Drosophila melanogaster CG16985 CG16985 protein

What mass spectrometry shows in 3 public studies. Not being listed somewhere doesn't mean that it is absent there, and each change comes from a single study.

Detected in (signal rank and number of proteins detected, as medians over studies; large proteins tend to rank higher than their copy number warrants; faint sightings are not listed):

* whole body	rank 1300 of 3100 (1 study)
* S2R+ cells	rank 2400 of 4200 (1 study)

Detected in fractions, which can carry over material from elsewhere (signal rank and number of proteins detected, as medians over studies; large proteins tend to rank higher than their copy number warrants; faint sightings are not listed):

* embryo, nucleus	rank 1100 of 3600 (1 study)